Protein S-nitrosylation sites in lungs of Adh5-knockout versus wild-type mice

Adh5 encodes S-nitrosoglutathione reductase (GSNOR), which removes S-nitrosoglutathione and so limits S-nitrosylation of protein cysteines. Lungs of untreated (PBS) Adh5-knockout and wild-type mice were analysed with an iodoTMT switch. In this method free thiols are blocked, nitrosylated cysteines are reduced with ascorbate and tagged, and the tagged peptides are enriched. Each site's level is divided by the abundance of its protein.

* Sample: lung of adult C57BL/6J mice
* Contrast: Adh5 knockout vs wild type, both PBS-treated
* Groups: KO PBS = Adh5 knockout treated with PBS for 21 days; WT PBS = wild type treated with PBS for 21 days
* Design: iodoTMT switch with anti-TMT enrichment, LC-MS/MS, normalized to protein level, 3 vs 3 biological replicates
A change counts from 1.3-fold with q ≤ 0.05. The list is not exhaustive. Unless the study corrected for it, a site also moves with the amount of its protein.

Of 222 S-nitrosylation sites tested, 4 were higher and 1 lower in “KO PBS” than in “WT PBS”.

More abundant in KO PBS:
Hmgb1 C23 [P63158]: 1.7x, 3/3 agree, q=9e-05; S100a8 C42 [P27005]: 1.5x, 3/3 agree, q=0.0001; Pkm C474 [P52480]: 1.3x, 2/2 agree, q=0.008; Vcl C985 [Q64727]: 1.3x, 3/3 agree, q=0.003.

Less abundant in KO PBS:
Rps21 C56 [Q9CQR2]: 1.3x, 3/3 agree, q=0.004.

Very few sites differ between genotypes. The most raised in the knockout is cysteine 23 of HMGB1, the site the study links to keeping HMGB1 in the nucleus. Switch assays can also tag cysteines that were not nitrosylated, so individual sites deserve independent confirmation.